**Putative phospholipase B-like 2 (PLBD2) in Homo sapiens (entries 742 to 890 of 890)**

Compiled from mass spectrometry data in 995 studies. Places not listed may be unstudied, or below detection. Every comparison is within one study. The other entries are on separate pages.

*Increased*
chromophobe renal cell carcinoma tumour vs adjacent healthy kidney tissue — adjacent non-tumour kidney tissue from patients with chromophobe renal cell carcinoma — quantified only in chRCC tumour (n=10)
differentiation day 4 (96 h) vs proliferating myoblasts (day -1) — immortalized human KM155C25 skeletal muscle satellite cells — 1.3x (n=3)
hepatocellular carcinoma tumor vs adjacent non-tumor tissue — liver tissue from patients with hepatocellular carcinoma — 1.8x (n=124)
hepatocellular carcinoma tumor vs adjacent non-tumorous liver — immune cell-depleted cell pellets (tumor, hepatocyte and stromal cells) from liver tissue of patients with hepatocellular carcinoma — 2.2x (n=29)
severe alcohol-related hepatitis vs healthy liver — RIPA-soluble protein fraction of human liver tissue — 5.9x (n=11)
LNCaP prostate cancer cells vs benign RWPE-1 cells, both in MEM — human LNCaP prostate cancer cells vs human RWPE-1 benign prostate epithelial cells — 3.8x (n=3)
10 nM R1881 vs ethanol vehicle — human LNCaP cells grown in charcoal-stripped serum medium — 2.3x (n=3)
day 15 of differentiation vs day 0, wild type — human LUHMES cells differentiated towards neurons in culture — 7.2x (n=3)
M1 macrophages vs monocytes — monocyte-derived myeloid cells from healthy human blood donors vs monocytes from healthy human blood donors — 2.8x (n=3)
M2 macrophages vs monocytes — monocyte-derived myeloid cells from healthy human blood donors vs monocytes from healthy human blood donors — 3.3x (n=3)
TGF-β1 (10 days) vs untreated — human MCF10A cells — 1.7x (n=2)
palbociclib (7 days) vs DMSO, in serum-containing medium — human MDA-MB-231 breast cancer cells — 1.7x (n=2)
palbociclib (7 days) vs DMSO, serum-free medium for the last 24 h — human MDA-MB-231 breast cancer cells — 2.1x (n=3)
formalin-fixed paraffin-embedded vs fresh frozen preservation — WHO grade I meningioma tumour tissue from patients — 3.9x (n=8)
doxycycline-induced EWSR1-FLI1 knockdown vs untreated — human MHH-ES-1 Ewing sarcoma cells with doxycycline-inducible EWSR1-FLI1 shRNA — 2x (n=3)
E14 (1 µM, 18 h) vs DMSO — human MM.1S multiple myeloma cells — 1.5x (n=4)
doxycycline-induced CDS2 knockout vs DMSO vehicle — human MP41 uveal melanoma cells expressing Cas9 with a doxycycline-inducible CDS2 sgRNA — 1.3x (n=3)
IGF1 supplementation vs none, day 7 of differentiation — primary human myotubes differentiated in culture from skeletal muscle myoblasts in serum-free medium — 1.8x (n=4)
IGF1 supplementation vs none, day 8 of differentiation — primary human myotubes differentiated in culture from skeletal muscle myoblasts in serum-free medium — 1.6x (n=4)
IGF1 supplementation vs none, day 9 of differentiation — primary human myotubes differentiated in culture from skeletal muscle myoblasts in serum-free medium — 1.5x (n=4)
day 21 neural stem cells vs day 0 iPSCs — 3D neural stem cell spheroids derived from human SBAD2 iPSCs by neural induction vs human SBAD2 induced pluripotent stem cells — 3.4x (n=5)
doxycycline-induced CDS2 knockout vs DMSO vehicle — human OMM2.5 uveal melanoma cells expressing Cas9 with a doxycycline-inducible CDS2 sgRNA — 1.3x (n=3)
RMC-7977 (168 h) vs DMSO — human PANC-1 pancreatic cancer cells — 1.9x (n=3)
pancreatoblastoma vs normal — formalin-fixed paraffin-embedded pancreas tissue from people — 2.2x (n=9)
sotorasib (5 days) vs DMSO — human pancreatic ductal adenocarcinoma cells — 1.5x (n=3)
5 uM brequinar (24 h) vs DMSO — human PaTu-8988T pancreatic cancer cells — 1.3x (n=3)
PC3 prostate cancer cells vs benign RWPE-1 cells, both in MEM — human PC3 prostate cancer cells vs human RWPE-1 benign prostate epithelial cells — 4.2x (n=3)
day 3 vs day 0 of neuronal induction, 2D culture — human ReNcell neural stem cells differentiated into neurons — 1.7x (n=2)
day 8 vs day 0 of neuronal induction, 2D culture — human ReNcell neural stem cells differentiated into neurons — 1.6x (n=2)
day 18 vs day 0 of neuronal induction, 2D culture — human ReNcell neural stem cells differentiated into neurons — 2.4x (n=2)
day 3 vs day 0 of neuronal induction, 3D culture — human ReNcell neural stem cells differentiated into neurons — 1.7x (n=2)
palbociclib 6 days vs 2 days — human RPE1 cells arrested in G1 with palbociclib — 1.9x (n=3)
retinoic acid (7 days) vs vehicle — human SH-SY5Y neuroblastoma cells — 2.6x (n=3)
heterozygous USP7 knockout vs wild type, undifferentiated — human SH-SY5Y neuroblastoma cells — 2x (n=3)
differentiated vs undifferentiated, wild type — human SH-SY5Y neuroblastoma cells — 4.3x (n=3)
FT671 vs DMSO, undifferentiated — human SH-SY5Y neuroblastoma cells — 1.6x (n=3)
retinoic acid in 10% FBS for 6 days vs undifferentiated — human SH-SY5Y neuroblastoma cells — 1.9x (n=3)
retinoic acid in 3% FBS for 6 days vs undifferentiated — human SH-SY5Y neuroblastoma cells — 1.8x (n=3)
differentiation for 10 days vs undifferentiated, wild type — human SH-SY5Y neuroblastoma cells — 2.5x (n=3)
abrocitinib 4 weeks vs before treatment, lesional skin — skin tape strips from adults with moderate-to-severe atopic dermatitis, abrocitinib arm — 2x (n=11)
500 nM decitabine vs untreated — human SKOV3-IP1 ovarian cancer cells — 1.6x (n=3)
MZ1-resistant vs parental — human SUM159 breast cancer cells — 2.3x (n=4)
day 90 vs day 60 — intact dorsal forebrain-enriched telencephalic organoids grown from human H9 embryonic stem cells — 1.3x (n=3)
early-onset Alzheimer's disease vs age-matched cognitively unimpaired younger controls — post-mortem middle temporal lobe grey matter from human donors — 1.9x (n=11)
PMA-differentiated M0 macrophages vs undifferentiated THP-1 monocytes — PMA-differentiated human THP-1 macrophages vs human THP-1 cells — 1.9x (n=3)
2% DMSO vs N2B27 medium without DMSO — human naive pluripotent stem cells differentiated in 2D culture toward trophectoderm — 2x
TA shRNA knockdown vs no knockdown, both with doxycycline for 9 days — human WaGa Merkel cell carcinoma cells — 2.2x (n=3)
TA shRNA knockdown vs wild type (10 days) — human WaGa Merkel cell carcinoma cells — 2.1x (n=3)
GRASP55 knockout vs wild type — secreted proteins in culture medium of human WI-26 fibroblasts — 3.1x (n=4)
aging vs control — human WI-38 fibroblast cells — 3.3x

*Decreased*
Entamoeba histolytica infection vs uninfected — 3D intestinal tissue model of human colon — quantified only in uninfected (n=3)
PR8 wild-type influenza A virus infection vs mock — human A549 cells — 2x (n=6)
PR8 virus with NS1 F103/M106 infection vs mock — human A549 cells — 3.2x (n=6)
SARS-CoV-2 infection (24 h) vs uninfected — human A549-ACE2 cells — 1.7x (n=2)
adipogenic differentiation (14 days) vs undifferentiated — human bone marrow-derived mesenchymal stromal cells expanded in culture — 2.5x (n=5)
BT-549 triple-negative breast cancer cells vs non-tumorigenic MCF-10A cells — human BT-549 breast cancer cells vs human MCF-10A breast epithelial cells — 34x (n=9)
3D culture vs 2D culture — human C3A hepatocellular carcinoma cells — 2x (n=3)
SARS-CoV-2 infection (24 h) vs mock — human Calu-3 cells — 1.5x (n=3)
semantic dementia vs non-demented controls — laser-capture microdissected dentate gyrus of human hippocampus — 1.7x (n=15)
rosiglitazone vs solvent control — adipocytes differentiated in culture from stromal vascular fraction cells of human subcutaneous adipose tissue — 2x (n=7)
MG132 vs DMSO in complete medium — human HEK293T cells — 2.1x (n=4)
MG132 vs DMSO in cysteine-free medium — human HEK293T cells — 1.8x (n=4)
LYSET knockout vs wild type — lysosomes purified from human HEK293T cells — 14x (n=3)
HNF4A DNA-binding domain deletion vs wild type, at day 16 — immature hepatocytes (day 16 of differentiation) derived from human embryonic stem cells — 3.8x (n=4)
MVA infection (12 h) vs mock-infected — human HFFF-TERT telomerase-immortalised foreskin fibroblasts — 1.4x (n=2)
Torin2 (24 h) vs DMSO — human HMC3 microglial cells — 2x (n=3)
5 uM alpha-amanitin (24 h) vs DMSO control — secretome (conditioned medium) of human Huh-7 cells — 1.6x (n=2)
iPSC 201B7 vs parental dermal fibroblasts — human induced pluripotent stem cells 201B7 vs human dermal fibroblasts HDF1388 in culture — 5x (n=3)
lesional vs non-lesional skin of psoriasis patients — laser-microdissected inner epidermis (excluding stratum corneum) of human skin biopsies — 1.6x (n=8)
lesional psoriasis skin vs healthy control skin — laser-microdissected inner epidermis (excluding stratum corneum) of human skin biopsies — 1.6x (n=8)
passage 0 vs day 17 of differentiation — human induced pluripotent stem cells differentiated into keratinocytes in culture — 1.8x (n=5)
day 4 of differentiation vs day 0 iPSCs — human Ff-I01 iPSCs differentiated into hepatocyte-like cells in 2D culture — 1.8x (n=2)
chronic BRAF-inhibitor resistant vs parental, both DMSO-treated — human K029A melanoma cells — 3.5x (n=3)
ATP6V1E1 knockdown vs non-targeting control — lysosomes isolated by Lyso-IP from human K562 CRISPRi cells (total lysosomal extract) — 2.6x (n=3)
stimulation (anti-CD3/CD28, IL-12, IL-18, 18 h) vs IL-2 only — IL-2 expanded human MAIT cells isolated from blood and cultured — 1.5x (n=4)
ruxolitinib vs untreated, both in hypoxia (1% O2) — mitochondria isolated from human MCF-7 cells — 1.9x
long-term estrogen-deprived (LTED) vs parental, both serum-starved and unstimulated — human MCF7 breast cancer cells — 1.8x (n=3)
long-term estrogen-deprived (LTED) cells in their own estrogen-free medium vs parental cells in normal medium — human MCF7 breast cancer cells — 1.6x (n=3)
long-term estrogen deprivation vs parental regular medium — human MCF7 breast cancer cells — 1.9x (n=3)
MDA-MB-231 triple-negative breast cancer cells vs non-tumorigenic MCF-10A cells — human MDA-MB-231 breast cancer cells vs human MCF-10A breast epithelial cells — 3.7x (n=9)
CPYPP (10 µM, 24 h) vs untreated — human MDA-MB-435 cells — 1.6x (n=2)
wild-type FLI1 overexpression vs empty vector — human MEG-01 megakaryoblastic cells — 1.6x (n=4)
M1 polarization (LPS + IFN-gamma) vs M2 polarization (IL-4 + IL-13) — in vitro polarized macrophages derived from blood monocytes of healthy donors — 3x (n=3)
CAF-induced MDSC vs immature dendritic cells — monocyte-derived myeloid cells from healthy human blood donors — 2.6x (n=3)
CDS2 knockout vs control sgRNA — human NCI-H2030 lung cancer cells — 1.6x (n=4)
48 h after enzymatic dissociation vs undissociated monolayer — human induced pluripotent stem cell-derived retinal pigment epithelium monolayers — 1.7x (n=3)
enlarged cells vs contact-inhibited cells, both in palbociclib for 6 days — human RPE1 cells arrested in G1 with palbociclib — 1.7x (n=3)
rosiglitazone vs DMSO (8 days) — in vitro differentiated human SGBS adipocytes — 1.5x (n=3)
2 days after wounding vs 1 day after wounding — full-thickness skin biopsies from leg wounds of healthy older adults — 1.6x (n=14)
7 days after wounding vs 1 day after wounding — full-thickness skin biopsies from leg wounds of healthy older adults — 1.8x (n=14)
periprosthetic joint infection vs non-infectious arthroplasty failure — sonicate fluid from arthroplasty components removed at revision surgery from people — 2x (n=24)
CPSF6 knockdown vs non-silencing control, both at 37 °C — human U-2 OS osteosarcoma cells — 1.7x (n=4)
CPSF6 knockdown vs non-silencing control, both at 32 °C — human U-2 OS osteosarcoma cells — 1.6x (n=4)
CPSF6 knockdown vs non-silencing control, both at 39 °C — human U-2 OS osteosarcoma cells — 1.9x (n=4)
CKD stage 5 vs healthy controls — urine of adult people — 11x (n=6)
CKD stage 5 vs CKD stage 1 — urine of adult people — 5x (n=9)

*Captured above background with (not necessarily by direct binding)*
FLAG-AK2 pull-down vs empty vector pull-down, both SDA crosslinked in cells — anti-FLAG pull-downs from human 293 cells transfected with FLAG-AK2 vs anti-FLAG pull-downs from human 293 cells transfected with empty vector — 2.3x (n=3)
TMEM192-HA Lyso-IP of wild type cells vs cells without HA tag — anti-HA Lyso-IP from human ARPE19 cells — quantified only in wild type (n=4)
3xFLAG-AMBRA1 pull-down vs 3xFLAG alone — anti-FLAG pull-downs from human CHLA-06 atypical teratoid rhabdoid tumor cells — 2.7x (n=5)
x-alk-TA probe with UV vs without UV — neutravidin pull-downs of clicked probe-labeled proteins from human epithelial cancer cells — 12x (n=4)
HA lysosome IP vs FLAG control IP, both DMSO-treated — lysosome immunoprecipitates (LysoIP, HA-tagged) from patient-derived glioblastoma stem-like cells vs FLAG-tag control immunoprecipitates from patient-derived glioblastoma stem-like cells — 37x (n=4)
HA lysosome IP vs FLAG control IP, both mepazine-treated — lysosome immunoprecipitates (LysoIP, HA-tagged) from patient-derived glioblastoma stem-like cells vs FLAG-tag control immunoprecipitates from patient-derived glioblastoma stem-like cells — 62x (n=4)
FIH-V5 pull-down vs EGFP control, native lysis — anti-V5 pull-downs from native lysates of human HEK293 cells transfected with EGFP or FIH-V5 — quantified only in FIH-V5 bait (n=4)
TMEM192-3xHA vs TMEM192-2xFLAG IP, in parental cells — lysosome immunoprecipitations from human 293T cells expressing tagged TMEM192 — quantified only in PAR HA LysoIP (n=4)
biotinylated glycoproteins vs non-biotinylated background, TECPR2 mutant cells — cell surface of human 293T cells — quantified only in MUT surface (n=4)
FICD-FLAG pull-down vs untagged FICD control — anti-FLAG pull-downs from human HEK293T cells co-expressing FICD and PLD3 — 5.6x (n=3)
AKAP2 pull-down vs empty vector pull-down — Strep-Tactin pull-downs from human HEK293T cells — quantified only in AKAP2 bait (n=3)
N3pSof probe (100 µM) vs DMSO — probe-labelled protein enrichments from human HEK293T cells — 2.4x (n=4)
N3pSof probe (200 µM) vs DMSO — probe-labelled protein enrichments from human HEK293T cells — 4.3x (n=4)
proN6pA probe (100 µM) vs DMSO — probe-labelled protein enrichments from human HEK293T cells — 51x (n=4)
ATG7(2) pull-down vs empty vector pull-down — anti-FLAG pull-downs from human Huh7 cells — quantified only in ATG7(2) bait (n=3)
Ac4GalNAz-labelled pull-down vs vehicle (DMSO) pull-down — streptavidin pull-downs of newly synthesized extracellular matrix proteins from human NCI-H358 lung carcinoma cell tumoroids — quantified only in tumoroid Ac4GalNAz (n=4)
3D spheres enriched for cancer stem cells vs adherent 2D culture — primary high-grade serous ovarian cancer cells derived from patient ascites and cultured ex vivo — 4.5x (n=10)

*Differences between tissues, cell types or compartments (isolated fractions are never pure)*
embryonal carcinoma cells vs foreskin fibroblasts — Homo sapiens — 2x lower (n=3)
late vs early endosomes, infected without amphotericin B — Homo sapiens A549 cells — 5.9x higher (n=3)
primary adipocytes vs stromal vascular fraction — Homo sapiens — 2.2x lower (n=7)
immune-enriched vs tumor-enriched cellular neighborhood — archival FFPE triple-negative breast cancer tissue, laser-microdissected cellular neighborhoods — 3.3x higher (n=4)
nucleus vs cytosol, resting cells — Homo sapiens CD4+ T cells — 2.7x lower (n=3)
membrane/organelle fraction vs cytosol, resting cells — Homo sapiens CD4+ T cells — 1.7x lower (n=3)
CD8+ T cells vs B cells — Homo sapiens — 5.7x higher (n=4)
cultured fibroblasts vs cultured keratinocytes — Homo sapiens — 2.2x higher (n=5)
supermeres vs extracellular vesicle pellet, 2D culture — conditioned medium of human DiFi colorectal cancer cells — quantified only in Supermere 2D (n=3)
supermeres vs extracellular vesicle pellet, 3D culture — conditioned medium of human DiFi colorectal cancer cells — 6.8x higher (n=3)
embryonic stem cells vs foreskin fibroblasts — Homo sapiens — 2.9x lower (n=3)
fibroblasts vs embryonic stem cells — Homo sapiens — 1.8x higher (n=3)
fibroblasts vs iPSCs — Homo sapiens — 3.2x higher (n=3)
foreskin fibroblasts vs H9 embryonic stem cells — Homo sapiens — 1.4x higher (n=3)
foreskin fibroblasts vs HS980 embryonic stem cells — Homo sapiens — 1.5x higher (n=3)
nuclear vs cytoplasmic fraction, mock-infected — Homo sapiens foreskin fibroblasts — 7.1x lower (n=3)
plasma membrane vs crude membrane in HBMEC/ciB cells — Homo sapiens HBMEC/ciB cells — 1.6x lower (n=3)
plasma membrane vs crude membrane in hCMEC/D3 cells — Homo sapiens hCMEC/D3 cells — 1.6x lower (n=3)
immortalized HCMEC/D3 cells vs primary HBMVEC — Homo sapiens — 2x lower (n=3)
nuclear fraction vs cytoplasmic fraction — Homo sapiens HEK293F cells — quantified only in cytoplasm input (n=4)
microsomes vs cell lysate — human HEK293T cells expressing cleavable epitope-tagged SEC61b — 1.5x higher (n=3)
hepatic stellate cells vs hepatocytes — Homo sapiens — 43x higher (n=3)
HepG2 cells vs PH5CH hepatocytes — Homo sapiens — 1.6x higher (n=3)
hiPS cells vs HEK293 cells, both carrying inducible KRAB-dCas9 — Homo sapiens — 2.5x higher (n=3)
neurites vs somata, wild-type ZNF804A — Homo sapiens iPSC-derived cortical neurons — 1.7x lower (n=5)
KURAMOCHI vs OVSAHO cells — Homo sapiens — 1.5x higher (n=6)
KURAMOCHI vs CAOV3 cells — Homo sapiens — 2.5x lower (n=6)
liver sinusoidal endothelial cells vs hepatocytes — Homo sapiens — 19x higher (n=3)
MoVes vs small EVs — extracellular vesicles from human MDA-MB-231 breast cancer cells — 4x higher (n=3)
nucleus vs whole cell input — human neural stem cells — 2.8x lower (n=4)
nucleus vs cytosol — human neural stem cells — 2.9x lower (n=4)
hSYN1::dTomato+ neurons vs SOX2::EGFP+ progenitors at day 40 — Homo sapiens — 1.6x higher (n=3)
hSYN1::dTomato+ neurons vs SOX2::EGFP+ progenitors at day 60 — Homo sapiens — 1.9x higher (n=3)
hSYN1::dTomato+ neurons vs SOX2::EGFP+ progenitors at day 90 — Homo sapiens — 1.7x higher (n=3)
hSYN1::dTomato+ neurons vs SOX2::EGFP+ progenitors at day 120 — Homo sapiens — 1.7x higher (n=3)
whole adipose tissue vs stromal vascular fraction — Homo sapiens — 2.3x lower (n=7)